**UBE2G1, ubiquitin conjugating enzyme E2 G1 in Sus scrofa**

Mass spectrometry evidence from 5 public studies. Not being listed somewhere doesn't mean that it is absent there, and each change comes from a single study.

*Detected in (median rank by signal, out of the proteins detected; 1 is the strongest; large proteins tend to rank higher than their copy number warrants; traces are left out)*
* oocytes [rank 730 of 1700 (1 study)]
* longissimus dorsi muscle [rank 1400 of 5100 (1 study)]
* pancreatic ductal organoids [rank 3800 of 8300 (1 study)]
* lung [rank 3900 of 6100 (1 study)]

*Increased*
* 6 months vs 0 months old, large-body Lijiang pigs [longissimus dorsi muscle of large-body Lijiang pigs]: 1.6-fold (n=3)
* 6 months vs 0 months old, small-body Lijiang pigs [longissimus dorsi muscle of small-body Lijiang pigs]: 1.8-fold (n=3)

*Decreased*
* Duchenne muscular dystrophy model (DMD exon 52 deletion) vs wild type [skeletal muscle (tibialis cranialis) of 3.5-month-old pigs]: 2.1-fold (n=3)